**DG 20:0_20:0**

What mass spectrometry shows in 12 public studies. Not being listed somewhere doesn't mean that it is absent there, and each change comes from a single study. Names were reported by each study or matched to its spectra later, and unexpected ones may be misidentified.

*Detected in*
* blood plasma (Homo sapiens): 3 studies
* liver (Mus musculus): 2 studies
* umbilical cord blood plasma (Homo sapiens): 1 study
* MCF-7 cells (Homo sapiens): 1 study
* T-47D cells (Homo sapiens): 1 study
* A549 cells (Homo sapiens): 1 study
* small intestine (Mus musculus): 1 study
* bone marrow-derived macrophages (Mus musculus): 1 study
* liver tumor (Mus musculus): 1 study
* white adipose tissue (Myotis lucifugus): 1 study

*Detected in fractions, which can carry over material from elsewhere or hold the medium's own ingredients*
* SH-SY5Y cells, endolysosomes (Homo sapiens): 1 study

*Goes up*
* TLR3 ligand (48 h) vs untreated, in bone marrow-derived macrophages from male C57BL/6J mice: 12x (n=4)
* TLR4 ligand (48 h) vs untreated, in bone marrow-derived macrophages from male C57BL/6J mice: 13x (n=4)
* TLR9 ligand (48 h) vs untreated, in bone marrow-derived macrophages from male C57BL/6J mice: 1.8x (n=4)
* TLR3 ligand (24 h) vs untreated, in bone marrow-derived macrophages differentiated in culture from C57BL/6J mice: 4.3x (n=4)
* TLR4 ligand (24 h) vs untreated, in bone marrow-derived macrophages differentiated in culture from C57BL/6J mice: 2.9x (n=4)
* TLR7 ligand (24 h) vs untreated, in bone marrow-derived macrophages differentiated in culture from C57BL/6J mice: 1.6x (n=4)
* TLR9 ligand (24 h) vs untreated, in bone marrow-derived macrophages differentiated in culture from C57BL/6J mice: 2.7x (n=4); this study has 4 more such comparisons
* TLR3 ligand (48 h) vs untreated, in bone marrow-derived macrophages from C57BL/6J mice: 23x (n=4)
* TLR4 ligand (48 h) vs untreated, in bone marrow-derived macrophages from C57BL/6J mice: 8.7x (n=4)
* TLR7 ligand (48 h) vs untreated, in bone marrow-derived macrophages from C57BL/6J mice: 3.8x (n=4)
* TLR9 ligand (48 h) vs untreated, in bone marrow-derived macrophages from C57BL/6J mice: 1.9x (n=4)
* TLR4 ligand (48 h) vs untreated, in MyD88 knockout, in bone marrow-derived macrophages from C57BL/6J mice: 3.6x (n=4)
* interferon-gamma vs untreated, in bone marrow-derived macrophages from C57BL/6J mice, wild-type: 1.8x (n=4)
* TLR3 ligand vs untreated, in bone marrow-derived macrophages from C57BL/6J mice, wild-type: 9.4x (n=4)
* TLR4 ligand vs untreated, in bone marrow-derived macrophages from C57BL/6J mice, wild-type: 3.5x (n=4)
* TLR4 ligand plus interferon-gamma vs untreated, in bone marrow-derived macrophages from C57BL/6J mice, wild-type: 8.4x (n=4)
* TLR4 ligand plus interferon-gamma vs untreated, in IFNAR knockout cells, in bone marrow-derived macrophages from C57BL/6J mice, IFNAR knockout: 2.4x (n=4)
* giredestrant plus palbociclib (7 days) vs DMSO, in human MCF-7 breast cancer cells: 1.7x (n=4)
* palbociclib (200 nM, 7 days) vs DMSO, in human T-47D breast cancer cells: 1.8x (n=4)
* giredestrant plus palbociclib (7 days) vs DMSO, in human T-47D breast cancer cells: 1.9x (n=4)

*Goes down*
* TLR2 ligand (48 h) vs untreated, in bone marrow-derived macrophages from male C57BL/6J mice: quantified only in untreated (n=4)
* TLR2 ligand (48 h) vs untreated, in bone marrow-derived macrophages from C57BL/6J mice: quantified only in WT untreated (n=4)
* TLR4 ligand vs untreated, in IFNAR knockout cells, in bone marrow-derived macrophages from C57BL/6J mice, IFNAR knockout: 1.7x (n=4)
* giredestrant (1 nM, 7 days) vs DMSO, in human T-47D breast cancer cells: 1.6x (n=4)